## PF3D7_0934700 UBX domain-containing protein, putative in Plasmodium falciparum

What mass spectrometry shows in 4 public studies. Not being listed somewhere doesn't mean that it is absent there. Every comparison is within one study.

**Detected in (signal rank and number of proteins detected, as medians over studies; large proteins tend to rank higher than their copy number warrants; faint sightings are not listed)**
• gametocytes [no. 350 of 4300 (1 study)]
• cultured cells [no. 1100 of 3800 (2 studies, 910 to 1300)]
• asexual blood stage (Plasmodium falciparum with Homo sapiens) [no. 2800 of 5900 (1 study)]

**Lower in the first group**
• GD1 knockout vs wild type, day 3, in Plasmodium falciparum gametocytes in cultured human red blood cells: 1.7x (n=5)
• GD1 knockout vs wild type, day 5, in Plasmodium falciparum gametocytes in cultured human red blood cells: 1.8x (n=5)

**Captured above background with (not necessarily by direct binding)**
• rapalog-induced miniTurbo recruitment to PfVAP vs no rapalog, in streptavidin pull-downs from Plasmodium falciparum 3D7 blood-stage parasites expressing 2xFKBP-PfVAP and FRB-miniTurbo: 2.2x (n=3)